Vibrio cholerae VC_A0080 – GGDEF family protein

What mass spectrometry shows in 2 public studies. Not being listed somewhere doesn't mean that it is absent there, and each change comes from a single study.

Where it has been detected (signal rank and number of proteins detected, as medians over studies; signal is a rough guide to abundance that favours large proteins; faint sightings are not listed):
  cultured cells; #640 of 2200 (1 study)

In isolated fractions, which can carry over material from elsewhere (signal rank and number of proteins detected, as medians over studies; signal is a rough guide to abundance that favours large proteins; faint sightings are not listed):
  cultured cells, membranes; #250 of 1700 (1 study)

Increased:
  Vibrio cholerae cells | rpoN knockout vs wild type | 1.8x (n=4)
  Vibrio cholerae cells | luxO knockout vs wild type | 2.2x (n=4)
  Vibrio cholerae N16961 cells | hapR complemented vs parent strain | 1.5x (n=4)

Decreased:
  Vibrio cholerae cells | luxO and hapR double knockout vs luxO knockout | 2.2x (n=4)